Title: ATP synthase subunit beta (Os01g0685800), Oryza sativa

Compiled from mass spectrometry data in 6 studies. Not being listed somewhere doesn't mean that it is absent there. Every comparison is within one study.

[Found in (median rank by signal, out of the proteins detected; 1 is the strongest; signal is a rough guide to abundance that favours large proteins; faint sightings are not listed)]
cultured cells; no. 27 of 1900 (1 study)
seed; no. 830 of 6000 (1 study)
shoot; no. 860 of 4300 (1 study)
shoot (Oryza sativa with Rhizoctonia solani); no. 910 of 4300 (1 study)
leaf; no. 1500 of 9100 (2 studies, 420 to 2500)
seedling; no. 2100 of 4200 (1 study)

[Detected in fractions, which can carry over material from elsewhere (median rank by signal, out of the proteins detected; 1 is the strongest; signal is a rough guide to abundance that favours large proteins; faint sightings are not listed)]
chloroplasts, membranes; no. 24 of 440 (1 study)

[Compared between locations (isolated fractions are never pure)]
seed vs leaf [Oryza sativa]: 1.6× lower (n=3)